## Rattus norvegicus Ebp (3-beta-hydroxysteroid-Delta(8),Delta(7)-isomerase)

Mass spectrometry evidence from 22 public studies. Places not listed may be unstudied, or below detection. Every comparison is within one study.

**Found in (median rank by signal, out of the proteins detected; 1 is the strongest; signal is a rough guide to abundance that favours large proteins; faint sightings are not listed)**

• cultured neuronal cells	#940 of 6300 (1 study)
• primary hepatocytes	#620 of 2200 (1 study)
• glomerulus	#1700 of 6200 (1 study)
• kidney tubules	#2000 of 5900 (1 study)
• liver	#1500 of 3500 (9 studies, middle half 1200 to 1800)
• prostate	#1600 of 3900 (1 study)
• bone marrow mesenchymal stromal cells	#2900 of 7300 (1 study)
• oligodendrocyte precursor cells	#2000 of 3400 (1 study)
• spinal cord	#3200 of 5700 (2 studies, 2400 to 4000)
• INS-1E cells	#4500 of 10000 (1 study)
• kidney	#5000 of 7600 (2 studies, 4700 to 5400)

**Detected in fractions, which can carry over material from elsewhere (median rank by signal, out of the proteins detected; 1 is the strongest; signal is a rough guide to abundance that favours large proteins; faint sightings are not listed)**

• liver, microsomes	#490 of 5400 (1 study)
• INS-1E cells, membranes	#2600 of 9300 (1 study)

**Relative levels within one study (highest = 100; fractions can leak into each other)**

• fractions of INS-1E cells: membranes 100, whole 43, nucleus 19

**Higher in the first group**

• angiotumoroids of primary rat breast tumor cells co-cultured with adipose-derived microvascular fragments in low-attachment culture vs spheroids of rat adipose-derived microvascular fragments grown in low-attachment culture | angiotumoroid (tumor cells plus microvascular fragments) vs microvascular fragment spheroid | 1.6× (n=4)

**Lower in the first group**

• liver of rats | ZSF1 obese HFpEF vs WKY control | 1.5× (n=5)
• primary cells from DMBA-induced mammary tumours of female Wistar rats, expanded in culture | 3D spheroid culture vs 2D monolayer culture | 1.9× (n=5)

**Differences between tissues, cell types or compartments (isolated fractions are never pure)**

• Rattus norvegicus INS-1E cells | membrane fraction vs total lysate | 1.9× higher (n=3)
• Rattus norvegicus INS-1E cells | nucleus vs total lysate | 2.3× lower (n=3)